**FASN3 3-oxoacyl-[acyl-carrier-protein] reductase in Drosophila melanogaster**

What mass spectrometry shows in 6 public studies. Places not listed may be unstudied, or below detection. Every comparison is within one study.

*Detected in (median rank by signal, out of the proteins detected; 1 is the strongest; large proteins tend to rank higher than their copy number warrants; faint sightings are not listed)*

- prepupa  no. 540 of 6900 (1 study)
- whole body  no. 630 of 4300 (2 studies, 500 to 760)
- flight muscle  no. 580 of 2200 (1 study)
- larva  no. 1100 of 5100 (2 studies, 690 to 1400)

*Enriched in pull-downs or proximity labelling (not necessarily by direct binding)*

- streptavidin pull-downs from testes lysates of Drosophila expressing GFP nanobody-TurboID | Cmb:GFP with GFP nanobody-TurboID vs flies without Cmb:GFP | 2.9-fold (n=3)